dnj-19 (DNaJ domain (Prokaryotic heat shock protein)), Caenorhabditis elegans [O16303]

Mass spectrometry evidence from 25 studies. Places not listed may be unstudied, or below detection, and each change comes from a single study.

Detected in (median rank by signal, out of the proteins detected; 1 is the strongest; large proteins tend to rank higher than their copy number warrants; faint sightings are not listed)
  whole organism  no. 680 of 4500 (5 studies, 240 to 3400)
  embryo  no. 460 of 1900 (1 study)
  young adult  no. 830 of 4900 (3 studies, 660 to 940)
  whole animal  no. 820 of 4700 (4 studies, 630 to 980)
  gonad  no. 740 of 2500 (1 study)
  whole body  no. 1100 of 5100 (5 studies, 480 to 1500)
  L4 larva  no. 670 of 1700 (1 study)
  larva  no. 1100 of 3300 (1 study)
  intestine  no. 940 of 2100 (1 study)
  whole worm  no. 860 of 1400 (1 study)
  adult worm  no. 1200 of 2100 (1 study)
  dauer larva  no. 1900 of 3100 (1 study)

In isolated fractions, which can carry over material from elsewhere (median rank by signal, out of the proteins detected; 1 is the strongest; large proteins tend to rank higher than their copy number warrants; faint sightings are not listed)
  whole animal, polysomes  no. 570 of 2900 (1 study)
  whole animal, insoluble fraction  no. 850 of 3900 (1 study)
  whole-animal lysate, soluble fraction  no. 1100 of 4000 (1 study)

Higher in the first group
  L3 larvae (exiting dauer) vs dauer larvae [whole daf-2(e1370) mutant Caenorhabditis elegans larvae]: 4.2-fold (n=3)
  added Sip1 vs no added chaperone [insoluble fraction of lysate from non-synchronized hsp-17 deletion Caenorhabditis elegans heated at 37 °C]: 3.7-fold (n=4)

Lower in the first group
  adult day 12 vs adult day 2, both control RNAi [whole adult Caenorhabditis elegans worms fed E. coli HT115]: 1.6-fold (n=5)

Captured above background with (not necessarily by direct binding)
  GCN-1 pull-down vs N2 control [GFP-Trap pull-downs from Caenorhabditis elegans]: 4.8-fold (n=3)
  Sip1 pull-down vs pre-immune serum control, at 20 °C [antiserum co-immunoprecipitations from lysate of mixed-stage Caenorhabditis elegans worms]: 2.9-fold (n=3)
  Hsp16.2 pull-down vs pre-immune serum control, at 20 °C [antiserum co-immunoprecipitations from lysate of mixed-stage Caenorhabditis elegans worms]: 6.3-fold (n=3)

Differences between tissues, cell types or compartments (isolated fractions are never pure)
  gonad vs intestine, tissue pooled from five worms [Caenorhabditis elegans]: 1.6-fold higher (n=4)
  gonad vs intestine [Caenorhabditis elegans]: 3-fold higher (n=3)